**NOP2C, rRNA (cytosine-C(5))-methyltransferase NOP2C in Arabidopsis thaliana [Q84MA1]**

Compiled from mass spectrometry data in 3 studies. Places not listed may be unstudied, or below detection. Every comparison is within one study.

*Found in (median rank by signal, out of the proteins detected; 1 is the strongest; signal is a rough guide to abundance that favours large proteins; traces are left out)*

  seedling	#3900 of 6100 (1 study)

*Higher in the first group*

  proUBQ10::sfGFP-MfnG (OMY-producing) vs wild type, in shoots of 14-day-old Arabidopsis thaliana seedlings grown on MS Gelzan plates: 1.7-fold (n=3)

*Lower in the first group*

  carbon starvation vs control with carbon, in Arabidopsis thaliana Col-0 plants: 1.9-fold (n=4)
  carbon starvation vs control with carbon, in atg5 knockout, in Arabidopsis thaliana plants: 6.9-fold (n=4)
  carbon starvation vs control with carbon, in atg8 nine-gene mutant, in Arabidopsis thaliana plants: quantified only in atg8 control (n=4)